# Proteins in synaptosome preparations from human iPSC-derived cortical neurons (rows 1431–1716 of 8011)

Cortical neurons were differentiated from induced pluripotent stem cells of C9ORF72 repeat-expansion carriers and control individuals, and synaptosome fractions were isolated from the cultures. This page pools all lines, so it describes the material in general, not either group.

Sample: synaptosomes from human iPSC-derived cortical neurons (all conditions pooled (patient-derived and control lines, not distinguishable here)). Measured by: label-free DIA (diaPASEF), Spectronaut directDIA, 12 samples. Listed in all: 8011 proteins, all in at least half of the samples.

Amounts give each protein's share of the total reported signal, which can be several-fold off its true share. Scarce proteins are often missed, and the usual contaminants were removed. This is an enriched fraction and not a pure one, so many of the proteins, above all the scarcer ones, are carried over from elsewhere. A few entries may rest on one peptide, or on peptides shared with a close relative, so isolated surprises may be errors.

Casein kinase I isoform alpha (CSNK1A1): 0.014%, known location: cytoplasm and cytoskeleton; Interleukin-21 (IL21): 0.014%, known location: secreted; CTP synthase 2 (CTPS2): 0.014%; Echinoderm microtubule-associated protein-like 5 (EML5): 0.014%, known location: cytoplasm and cytoskeleton; Programmed cell death protein 10 (PDCD10): 0.014%, known location: cytoplasm and Golgi; Eukaryotic initiation factor 4A-III (EIF4A3): 0.014%, known location: nucleus and cytoplasm; Amyloid beta precursor protein binding family B member 1 (APBB1): 0.014%, known location: cell membrane and cytoplasm; Synapsin-3 (SYN3): 0.014%, known location: cytoplasmic vesicle and secretory vesicle; Dihydropteridine reductase (QDPR): 0.014%; Tumor necrosis factor receptor superfamily member 10C (TNFRSF10C): 0.014%, known location: cell membrane; Dihydrolipoyllysine-residue acetyltransferase component of pyruvate dehydrogenase complex, mitochondrial (DLAT): 0.014%, known location: mitochondrion; Proteasome activator complex subunit 2 (PSME2): 0.014%; Ubiquitin thioesterase OTUB1 (OTUB1): 0.014%, known location: cytoplasm.
Epoxide hydrolase 1 (EPHX1): 0.014%, known location: microsome membrane and endoplasmic reticulum; BolA-like protein 2 (BOLA2): 0.014%, known location: cytoplasm and nucleus; Alpha-ketoglutarate dehydrogenase component 4 (KGD4): 0.014%, known location: mitochondrion; SRSF protein kinase 2 (SRPK2): 0.014%, known location: cytoplasm and nucleus; Enoyl-CoA delta isomerase 2 (ECI2): 0.014%, known location: mitochondrion and peroxisome; Scaffold attachment factor B2 (SAFB2): 0.014%, known location: cytoplasm and nucleus; CCR4-NOT transcription complex subunit 9 (CNOT9): 0.014%, known location: nucleus and cytoplasm; Telomerase RNA component interacting RNase (TRIR): 0.014%; WD repeat-containing protein 48 (WDR48): 0.014%, known location: nucleus and cytoplasm; Translocation protein SEC62 (SEC62): 0.014%, known location: endoplasmic reticulum; Arf-GAP domain and FG repeat-containing protein 1 (AGFG1): 0.014%, known location: nucleus and cytoplasmic vesicle; Transcription factor SOX-2 (SOX2): 0.014%, known location: nucleus and cytoplasm; Serine/arginine-rich splicing factor 3 (SRSF3): 0.014%, known location: nucleus and cytoplasm.
Protein O-glucosyltransferase 1 (POGLUT1): 0.014%, known location: endoplasmic reticulum; Synapsin-2 (SYN2): 0.014%, known location: synapse; Astrocytic phosphoprotein PEA-15 (PEA15): 0.014%, known location: cytoplasm; Transmembrane 9 superfamily member 2 (TM9SF2): 0.014%, known location: endosome membrane and Golgi; Alpha-ketoglutarate-dependent dioxygenase alkB homolog 3 (ALKBH3): 0.014%, known location: nucleus and cytoplasm; Thymosin beta-10 (TMSB10): 0.014%, known location: cytoplasm and cytoskeleton; Alpha-synuclein (SNCA): 0.014%, known location: cytoplasm and membrane; Aspartate--tRNA ligase, mitochondrial (DARS2): 0.014%, known location: mitochondrion; 26S proteasome regulatory subunit 8 (PSMC5): 0.014%, known location: cytoplasm and nucleus; Gamma-aminobutyric acid receptor subunit beta-3 (GABRB3): 0.014%, known location: postsynaptic cell membrane and cell membrane; ADP-ribosylation factor-like protein 8A (ARL8A): 0.014%, known location: late endosome membrane and lysosome; Ragulator complex protein LAMTOR2 (LAMTOR2): 0.014%, known location: late endosome membrane and lysosome; ATP-dependent Clp protease proteolytic subunit, mitochondrial (CLPP): 0.014%, known location: mitochondrion.
Receptor-type tyrosine-protein phosphatase F (PTPRF): 0.014%, known location: membrane; Nuclear mitotic apparatus protein 1 (NUMA1): 0.014%, known location: nucleus and nucleoplasm; Tyrosine-protein kinase Fyn (FYN): 0.014%, known location: cytoplasm and nucleus; Golgi apparatus protein 1 (GLG1): 0.014%, known location: Golgi and cytoplasm; GTPase KRas (KRAS): 0.014%, known location: cell membrane and endomembrane system; Vacuolar protein sorting-associated protein 4A (VPS4A): 0.014%, known location: late endosome membrane and midbody; Acetyl-CoA acetyltransferase, cytosolic (ACAT2): 0.014%, known location: cytoplasm and cytosol; AP-3 complex subunit sigma-1 (AP3S1): 0.014%, known location: Golgi and cytoplasmic vesicle membrane; Erlin-2 (ERLIN2): 0.014%, known location: endoplasmic reticulum; Reticulocalbin-1 (RCN1): 0.014%, known location: endoplasmic reticulum; ATP-dependent RNA helicase DHX15 (DHX15): 0.014%, known location: nucleus and nucleolus; COP9 signalosome complex subunit 4 (COPS4): 0.014%, known location: cytoplasm and nucleus; Large ribosomal subunit protein eL34 (RPL34): 0.014%, known location: cytoplasm and cytosol.
Transmembrane protein 11, mitochondrial (TMEM11): 0.014%, known location: mitochondrion; Inactive phospholipase C-like protein 2 (PLCL2): 0.014%, known location: cytoplasm; Ephrin type-A receptor 7 (EPHA7): 0.014%, known location: cell membrane; C-Jun-amino-terminal kinase-interacting protein 4 (SPAG9): 0.014%, known location: cytoplasm and perinuclear region; Dolichyl-diphosphooligosaccharide--protein glycosyltransferase subunit STT3B (STT3B): 0.014%, known location: endoplasmic reticulum; Palladin (PALLD): 0.014%, known location: cytoplasm and cytoskeleton; Cytoskeleton-associated protein 5 (CKAP5): 0.014%, known location: cytoplasm and cytoskeleton; Putative lipid scramblase CLPTM1 (CLPTM1): 0.014%, known location: membrane; Retrotransposon-derived protein PEG10 (PEG10): 0.014%, known location: extracellular vesicle membrane and cytoplasm; Guanine nucleotide-binding protein G(I)/G(S)/G(O) subunit gamma-4 (GNG4): 0.014%, known location: cell membrane; 5'-nucleotidase domain-containing protein 3 (NT5DC3): 0.014%; Glycerol kinase 2 (GK2): 0.014%, known location: mitochondrion and cytoplasm; Ciliary neurotrophic factor receptor subunit alpha (CNTFR): 0.014%, known location: cell membrane.
Polypyrimidine tract-binding protein 1 (PTBP1): 0.014%, known location: nucleus; WD repeat-containing protein 91 (WDR91): 0.014%, known location: early endosome membrane and late endosome membrane; Cleavage and polyadenylation specificity factor subunit 6 (CPSF6): 0.014%, known location: nucleus and nucleoplasm; Protein PALS2 (PALS2): 0.014%, known location: membrane; Serine/threonine-protein kinase MARK2 (MARK2): 0.014%, known location: cell membrane and cytoplasm; OX-2 membrane glycoprotein (CD200): 0.014%, known location: cell membrane; DnaJ homolog subfamily C member 8 (DNAJC8): 0.014%, known location: nucleus; Eukaryotic translation elongation factor 1 epsilon-1 (EEF1E1): 0.014%, known location: cytoplasm and cytosol; Importin-9 (IPO9): 0.013%, known location: cytoplasm and nucleus; Probable bifunctional dTTP/UTP pyrophosphatase/methyltransferase protein (ASMTL): 0.013%; ATP synthase F(0) complex subunit a (MT-ATP6): 0.013%, known location: mitochondrion; Stathmin-2 (STMN2): 0.013%, known location: cytoplasm and perinuclear region; Plasma membrane calcium-transporting ATPase 2 (ATP2B2): 0.013%, known location: cell membrane and synapse.
Phospholipase A-2-activating protein (PLAA): 0.013%, known location: nucleus and cytoplasm; Epidermal growth factor receptor kinase substrate 8 (EPS8): 0.013%, known location: cytoplasm and cell cortex; Exopolyphosphatase PRUNE1 (PRUNE1): 0.013%, known location: cytoplasm and nucleus; Nuclear receptor coactivator 7 (NCOA7): 0.013%, known location: nucleus; 26S proteasome non-ATPase regulatory subunit 8 (PSMD8): 0.013%; Tight junction protein 1 (TJP1): 0.013%, known location: cell membrane and cell junction; RUN and FYVE domain-containing protein 2 (RUFY2): 0.013%, known location: nucleus; Importin subunit alpha-1 (KPNA2): 0.013%, known location: cytoplasm and nucleus; GMP synthase [glutamine-hydrolyzing] (GMPS): 0.013%, known location: cytoplasm and cytosol; Polypyrimidine tract-binding protein 2 (PTBP2): 0.013%, known location: nucleus; Raftlin (RFTN1): 0.013%, known location: cell membrane and cytoplasm; Cleavage and polyadenylation specificity factor subunit 7 (CPSF7): 0.013%, known location: nucleus and cytoplasm; Coronin-2B (CORO2B): 0.013%, known location: cytoplasm and cytoskeleton.
Ephrin-B3 (EFNB3): 0.013%, known location: membrane; Mitochondrial import inner membrane translocase subunit Tim23 (TIMM23): 0.013%, known location: mitochondrion; Cytochrome c oxidase subunit 2 (MT-CO2): 0.013%, known location: mitochondrion; Casein kinase I isoform epsilon (CSNK1E): 0.013%, known location: cytoplasm and nucleus; Serine/threonine-protein kinase MARK1 (MARK1): 0.013%, known location: cell membrane and cytoplasm; Ras-related protein Rab-12 (RAB12): 0.013%, known location: recycling endosome membrane and lysosome; Pterin-4-alpha-carbinolamine dehydratase 2 (PCBD2): 0.013%; Reactive oxygen species modulator 1 (ROMO1): 0.013%, known location: mitochondrion; BRISC complex subunit Abraxas 2 (ABRAXAS2): 0.013%, known location: cytoplasm and nucleus; Ras-related protein Rab-6A (RAB6A): 0.013%, known location: Golgi and cytoplasmic vesicle; Peroxiredoxin-like 2A (PRXL2A): 0.013%, known location: cytoplasm and secreted; Epsin-1 (EPN1): 0.013%, known location: cytoplasm and cell membrane; Vesicle-associated membrane protein-associated protein B/C (VAPB): 0.013%, known location: endoplasmic reticulum.
CCR4-NOT transcription complex subunit 2 (CNOT2): 0.013%, known location: cytoplasm and nucleus; Glutathione S-transferase Mu 2 (GSTM2): 0.013%, known location: cytoplasm; Prostaglandin E synthase 3 (PTGES3): 0.013%, known location: cytoplasm; Activator of 90 kDa heat shock protein ATPase homolog 1 (AHSA1): 0.013%, known location: cytoplasm and cytosol; Coatomer subunit zeta-1 (COPZ1): 0.013%, known location: cytoplasm and Golgi; Cysteine and glycine-rich protein 2 (CSRP2): 0.013%, known location: nucleus; GTPase HRas (HRAS): 0.013%, known location: cell membrane and Golgi; Actin-related protein 2/3 complex subunit 5-like protein (ARPC5L): 0.013%, known location: cytoplasm and cytoskeleton; Peptidyl-tRNA hydrolase 2, mitochondrial (PTRH2): 0.013%, known location: mitochondrion; Protein kinase C and casein kinase substrate in neurons protein 2 (PACSIN2): 0.013%, known location: cytoplasm and cytoskeleton; Heterogeneous nuclear ribonucleoprotein A1-like 2 (HNRNPA1L2): 0.013%, known location: nucleus and cytoplasm; Pyruvate carboxylase, mitochondrial (PC): 0.013%, known location: mitochondrion; Deoxyuridine 5'-triphosphate nucleotidohydrolase, mitochondrial (DUT): 0.013%, known location: nucleus and mitochondrion.
Cytochrome c oxidase subunit 6C (COX6C): 0.013%, known location: mitochondrion; GPI ethanolamine phosphate transferase 1 (PIGN): 0.013%, known location: endoplasmic reticulum; ADP-ribosylation factor GTPase-activating protein 1 (ARFGAP1): 0.013%, known location: cytoplasm and Golgi; Bone morphogenetic protein receptor type-2 (BMPR2): 0.013%, known location: cell membrane; Deoxyguanosine kinase, mitochondrial (DGUOK): 0.013%, known location: mitochondrion; Ubiquitin-like modifier-activating enzyme 6 (UBA6): 0.013%; C2 domain-containing protein 5 (C2CD5): 0.013%, known location: cytoplasmic vesicle membrane and cytoplasm; EH domain-containing protein 1 (EHD1): 0.013%, known location: recycling endosome membrane and early endosome membrane; WAS protein family homolog 2 (WASH2P): 0.013%, known location: early endosome membrane and recycling endosome membrane; Vacuolar protein sorting-associated protein 26A (VPS26A): 0.013%, known location: cytoplasm and endosome membrane; Golgin subfamily A member 2 (GOLGA2): 0.013%, known location: Golgi and endoplasmic reticulum; Developmentally-regulated GTP-binding protein 1 (DRG1): 0.013%, known location: nucleus and cytoplasm; Microtubule cross-linking factor 1 (MTCL1): 0.013%, known location: lateral cell membrane and apical cell membrane.
Protein canopy homolog 2 (CNPY2): 0.013%, known location: endoplasmic reticulum; Leucine carboxyl methyltransferase 1 (LCMT1): 0.013%; Amyloid-beta precursor protein (APP): 0.013%, known location: cell membrane and membrane; Large ribosomal subunit protein uL1 (RPL10A): 0.013%, known location: cytoplasm; Rho-associated protein kinase 2 (ROCK2): 0.013%, known location: cytoplasm and cell membrane; Phosphatidylinositol-binding clathrin assembly protein (PICALM): 0.013%, known location: cell membrane and membrane; Medium-chain specific acyl-CoA dehydrogenase, mitochondrial (ACADM): 0.013%, known location: mitochondrion; Oxygen-dependent coproporphyrinogen-III oxidase, mitochondrial (CPOX): 0.013%, known location: mitochondrion; Ethanolamine-phosphate cytidylyltransferase (PCYT2): 0.013%; Signal peptidase complex subunit 2 (SPCS2): 0.013%, known location: endoplasmic reticulum; NADH dehydrogenase [ubiquinone] 1 alpha subcomplex subunit 10, mitochondrial (NDUFA10): 0.013%, known location: mitochondrion; Phosphoglucomutase-1 (PGM1): 0.013%, known location: cytoplasm; ADP-ribosylation factor-binding protein GGA1 (GGA1): 0.013%, known location: Golgi and endosome membrane.
UV excision repair protein RAD23 homolog B (RAD23B): 0.013%, known location: nucleus and cytoplasm; Large proline-rich protein BAG6 (BAG6): 0.013%, known location: cytoplasm and cytosol; Ribose-phosphate pyrophosphokinase 2 (PRPS2): 0.013%; Sorting nexin-1 (SNX1): 0.013%, known location: endosome membrane and Golgi; TBC1 domain family member 17 (TBC1D17): 0.013%, known location: cytoplasmic vesicle and autophagosome; Splicing factor 3A subunit 2 (SF3A2): 0.013%, known location: nucleus; Nucleoside diphosphate kinase B (NME2): 0.013%, known location: cytoplasm and cell projection; GRB10-interacting GYF protein 2 (GIGYF2): 0.013%; Signal peptidase complex catalytic subunit SEC11A (SEC11A): 0.013%, known location: endoplasmic reticulum; ATPase family AAA domain-containing protein 3A (ATAD3A): 0.013%, known location: mitochondrion; Ubiquitin-associated protein 2 (UBAP2): 0.013%, known location: nucleus and chromosome; Cleavage stimulation factor subunit 3 (CSTF3): 0.013%, known location: nucleus; Cytochrome c oxidase subunit 7B, mitochondrial (COX7B): 0.013%, known location: mitochondrion.
Synaptophysin (SYP): 0.013%, known location: cytoplasmic vesicle and secretory vesicle; Proteasome subunit beta type-4 (PSMB4): 0.013%, known location: cytoplasm and nucleus; Cilia- and flagella-associated protein 58 (CFAP58): 0.013%, known location: cell projection and cilium; Talin-2 (TLN2): 0.013%, known location: cytoplasm and cell junction; Glycogen synthase kinase-3 alpha (GSK3A): 0.013%; Protein mago nashi homolog 2 (MAGOHB): 0.013%, known location: nucleus; Merlin (NF2): 0.013%, known location: cell projection and filopodium membrane; Asparaginyl-tRNA synthetase (NARS2): 0.013%, known location: mitochondrion; Eukaryotic translation initiation factor 4 gamma 1 (EIF4G1): 0.013%, known location: cytoplasm and nucleus; NADH-ubiquinone oxidoreductase chain 3 (MT-ND3): 0.013%, known location: mitochondrion; Ferrochelatase, mitochondrial (FECH): 0.013%, known location: mitochondrion; Cullin-1 (CUL1): 0.013%; Neuropilin-1 (NRP1): 0.013%, known location: secreted and mitochondrion.
Serine/arginine-rich splicing factor 4 (SRSF4): 0.013%, known location: nucleus; Nucleolar transcription factor 1 (UBTF): 0.013%, known location: nucleus and nucleolus; Asparagine synthetase [glutamine-hydrolyzing] (ASNS): 0.013%; Eukaryotic translation initiation factor 3 subunit D (EIF3D): 0.013%, known location: cytoplasm; Glycylpeptide N-tetradecanoyltransferase 2 (NMT2): 0.013%, known location: cytoplasm and membrane; Eukaryotic translation initiation factor 2A (EIF2A): 0.013%; Syntaxin-5 (STX5): 0.013%, known location: endoplasmic reticulum and Golgi; Serine/threonine-protein phosphatase 6 catalytic subunit (PPP6C): 0.013%, known location: mitochondrion and cytoplasm; Glutamine synthetase (GLUL): 0.013%, known location: cytoplasm and cytosol; RNA-binding protein MEX3A (MEX3A): 0.013%, known location: cytoplasm and nucleus; Luc7-like protein 3 (LUC7L3): 0.013%, known location: nucleus; Small ribosomal subunit protein bS1m (MRPS28): 0.013%, known location: mitochondrion; cAMP-regulated phosphoprotein 19 (ARPP19): 0.013%, known location: cytoplasm.
S-adenosylmethionine synthase isoform type-2 (MAT2A): 0.013%; Tubulin polymerization-promoting protein (TPPP): 0.013%, known location: Golgi and cytoplasm; COP9 signalosome complex subunit 3 (COPS3): 0.013%, known location: cytoplasm and nucleus; Splicing regulator ARVCF (ARVCF): 0.013%, known location: cell junction and adherens junction; Vesicle-associated membrane protein 2 (VAMP2): 0.013%, known location: cytoplasmic vesicle and secretory vesicle; Large ribosomal subunit protein uL13m (MRPL13): 0.012%, known location: mitochondrion; Ephrin type-A receptor 5 (EPHA5): 0.012%, known location: cell membrane and cell projection; Cytosolic purine 5'-nucleotidase (NT5C2): 0.012%, known location: cytoplasm and cytosol; Large ribosomal subunit protein eL29 (RPL29): 0.012%, known location: cytoplasm; Keratin, type I cytoskeletal 19 (KRT19): 0.012%; Ceramide synthase 6 (CERS6): 0.012%, known location: endoplasmic reticulum; TBC1 domain family member 15 (TBC1D15): 0.012%, known location: cytoplasm; NADH dehydrogenase [ubiquinone] 1 beta subcomplex subunit 3 (NDUFB3): 0.012%, known location: mitochondrion.
AP-2 complex subunit mu (AP2M1): 0.012%, known location: cell membrane and membrane; SH2 domain-containing adapter protein B (SHB): 0.012%, known location: cytoplasm and cell membrane; D-glutamate cyclase, mitochondrial (DGLUCY): 0.012%, known location: mitochondrion; Ribosomal protein eS27-like (RPS27L): 0.012%; Neurobeachin (NBEA): 0.012%, known location: cytoplasm and membrane; Leucine-rich repeat-containing protein 40 (LRRC40): 0.012%; Alpha-taxilin (TXLNA): 0.012%; Aminoacyl tRNA synthase complex-interacting multifunctional protein 1 (AIMP1): 0.012%, known location: nucleus and cytoplasm; Protein kinase C and casein kinase substrate in neurons protein 1 (PACSIN1): 0.012%, known location: cytoplasm and cell projection; Probable cysteine--tRNA ligase, mitochondrial (CARS2): 0.012%, known location: mitochondrion; Vacuolar protein sorting-associated protein 16 homolog (VPS16): 0.012%, known location: late endosome membrane and lysosome; Glypican-6 (GPC6): 0.012%, known location: cell membrane and secreted; Oxysterol-binding protein-related protein 8 (OSBPL8): 0.012%, known location: endoplasmic reticulum and nucleus.
Exportin-7 (XPO7): 0.012%, known location: cytoplasm and nucleus; TRAF-type zinc finger domain-containing protein 1 (TRAFD1): 0.012%; Ras GTPase-activating protein 1 (RASA1): 0.012%, known location: cytoplasm; Band 4.1-like protein 5 (EPB41L5): 0.012%, known location: cytoplasm and cell junction; 5'-AMP-activated protein kinase catalytic subunit alpha-2 (PRKAA2): 0.012%, known location: cytoplasm and nucleus; Calcium/calmodulin-dependent protein kinase type II subunit alpha (CAMK2A): 0.012%, known location: synapse and postsynaptic density; Adenylate kinase isoenzyme 1 (AK1): 0.012%, known location: cytoplasm; Myc box-dependent-interacting protein 1 (BIN1): 0.012%, known location: nucleus and cytoplasm; Kinesin-like protein KIF3B (KIF3B): 0.012%, known location: cytoplasm and cytoskeleton; Lysosome-associated membrane glycoprotein 1 (LAMP1): 0.012%, known location: lysosome and endosome membrane; UBX domain-containing protein 7 (UBXN7): 0.012%, known location: nucleus; Exocyst complex component 5 (EXOC5): 0.012%, known location: cytoplasm and midbody; tRNA methyltransferase 10 homolog C (TRMT10C): 0.012%, known location: mitochondrion.
Amine oxidase [flavin-containing] A (MAOA): 0.012%, known location: mitochondrion; Spliceosome RNA helicase DDX39B (DDX39B): 0.012%, known location: nucleus and cytoplasm; Charged multivesicular body protein 3 (CHMP3): 0.012%, known location: cytoplasm and cytosol; Serine/arginine repetitive matrix protein 1 (SRRM1): 0.012%, known location: nucleus; 4'-phosphopantetheine phosphatase (PANK4): 0.012%, known location: cytoplasm; Transcription factor SOX-1 (SOX1): 0.012%, known location: nucleus; Large ribosomal subunit protein bL19m (MRPL19): 0.012%, known location: mitochondrion; Receptor-type tyrosine-protein phosphatase delta (PTPRD): 0.012%, known location: membrane; Glycylpeptide N-tetradecanoyltransferase 1 (NMT1): 0.012%, known location: cytoplasm and cytosol; NHL repeat-containing protein 2 (NHLRC2): 0.012%, known location: cytoplasm and cytosol; Scaffold attachment factor B1 (SAFB): 0.012%, known location: nucleus; Small ribosomal subunit protein eS24 (RPS24): 0.012%, known location: cytoplasm and nucleus; Fibronectin type III and SPRY domain-containing protein 1 (FSD1): 0.012%, known location: cytoplasm and cytoskeleton.
Regulator of microtubule dynamics protein 1 (RMDN1): 0.012%, known location: cytoplasm and cytoskeleton; Rabankyrin-5 (ANKFY1): 0.012%, known location: cytoplasm and endosome membrane; Geranylgeranyl transferase type-2 subunit alpha (RABGGTA): 0.012%; Protein ERGIC-53 (LMAN1): 0.012%, known location: endoplasmic reticulum and Golgi; Mitochondrial disaggregase (CLPB): 0.012%, known location: mitochondrion; Charged multivesicular body protein 2a (CHMP2A): 0.012%, known location: late endosome membrane and nucleus; Lysosome-associated membrane glycoprotein 2 (LAMP2): 0.012%, known location: lysosome and endosome membrane; Charged multivesicular body protein 7 (CHMP7): 0.012%, known location: cytoplasm and nucleus; Cyclin-dependent kinase 1 (CDK1): 0.012%, known location: nucleus and cytoplasm; Methionine aminopeptidase 1 (METAP1): 0.012%, known location: cytoplasm; Gelsolin (GSN): 0.012%, known location: cytoplasm and cytoskeleton; Opioid growth factor receptor (OGFR): 0.012%, known location: cytoplasm and nucleus; Rho-related GTP-binding protein RhoC (RHOC): 0.012%, known location: cell membrane and cleavage furrow.
Glucosidase 2 subunit beta (PRKCSH): 0.012%, known location: endoplasmic reticulum; Gamma-glutamylcyclotransferase (GGCT): 0.012%; RING finger protein 39 (RNF39): 0.012%, known location: cytoplasm; Transcriptional regulator protein Pur-beta (PURB): 0.012%, known location: nucleus; Coiled-coil domain-containing protein 124 (CCDC124): 0.012%, known location: cytoplasm and cytoskeleton; Galactocerebrosidase (GALC): 0.012%, known location: lysosome; Guanine nucleotide-binding protein subunit alpha-11 (GNA11): 0.012%, known location: cell membrane and cytoplasm; Small ribosomal subunit protein mS31 (MRPS31): 0.012%, known location: mitochondrion; PH and SEC7 domain-containing protein 3 (PSD3): 0.012%, known location: cell membrane and cell projection; RNA-binding protein 26 (RBM26): 0.012%; Major facilitator superfamily domain-containing protein 10 (MFSD10): 0.012%, known location: nucleus and cell membrane; Mitogen-activated protein kinase 8 (MAPK8): 0.012%, known location: cytoplasm and nucleus; WW domain-binding protein 2 (WBP2): 0.012%, known location: cytoplasm and nucleus.
Epsin-2 (EPN2): 0.012%, known location: cytoplasm and cytoplasmic vesicle; V-type proton ATPase subunit C 1 (ATP6V1C1): 0.012%, known location: cytoplasmic vesicle and secretory vesicle; Golgi phosphoprotein 3 (GOLPH3): 0.012%, known location: Golgi and mitochondrion; Carboxypeptidase E (CPE): 0.012%, known location: cytoplasmic vesicle and secretory vesicle; Small ribosomal subunit protein eS26 (RPS26): 0.012%, known location: cytoplasm and cytosol; Propionyl-CoA carboxylase alpha chain, mitochondrial (PCCA): 0.012%, known location: mitochondrion; Ras-related protein Rab-4B (RAB4B): 0.012%, known location: cell membrane and early endosome membrane; Selenoprotein F (SELENOF): 0.012%, known location: endoplasmic reticulum; Large ribosomal subunit protein mL37 (MRPL37): 0.012%, known location: mitochondrion; RNA-binding protein 4B (RBM4B): 0.012%, known location: nucleus and nucleolus; Mitogen-activated protein kinase kinase kinase kinase 3 (MAP4K3): 0.012%; Putative monooxygenase p33MONOX (KIAA1191): 0.012%, known location: cytoplasm; Importin subunit alpha-5 (KPNA1): 0.012%, known location: cytoplasm and nucleus.
Golgin subfamily A member 3 (GOLGA3): 0.012%, known location: cytoplasm and Golgi; Kinesin-like protein KIF1B (KIF1B): 0.012%, known location: cytoplasm and cytoskeleton; Tetratricopeptide repeat protein 9A (TTC9): 0.012%; Pleiotrophin (PTN): 0.012%, known location: secreted; Protein TANC2 (TANC2): 0.012%, known location: cell projection and dendritic spine; Coiled-coil domain-containing protein 25 (CCDC25): 0.012%, known location: cell membrane and endomembrane system; Cytochrome c oxidase subunit 5B, mitochondrial (COX5B): 0.012%, known location: mitochondrion; Large ribosomal subunit protein uL15m (MRPL15): 0.012%, known location: mitochondrion; Eukaryotic translation initiation factor 2 subunit 2 (EIF2S2): 0.012%, known location: cytoplasm and cytosol; WD repeat-containing protein 47 (WDR47): 0.012%, known location: cytoplasm and cytoskeleton; Rab3 GTPase-activating protein non-catalytic subunit (RAB3GAP2): 0.012%, known location: cytoplasm and endoplasmic reticulum; Aminopeptidase B (RNPEP): 0.012%, known location: secreted; DNA damage-binding protein 1 (DDB1): 0.012%, known location: cytoplasm and nucleus.